Title: sfxn1, Sidoreflexin in Xenopus tropicalis

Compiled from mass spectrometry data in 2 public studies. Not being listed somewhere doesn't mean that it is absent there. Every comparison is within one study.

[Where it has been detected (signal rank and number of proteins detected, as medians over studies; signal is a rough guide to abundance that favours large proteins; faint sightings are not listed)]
toe tip with claw | rank 680 of 2100 (1 study)
embryo | rank 1200 of 1900 (1 study)

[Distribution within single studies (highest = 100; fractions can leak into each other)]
toe tip with claw 100, back skin 7, toe tip 6

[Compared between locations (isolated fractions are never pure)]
clawed inner toe tips vs back skin, in Xenopus tropicalis: 14x higher (n=3)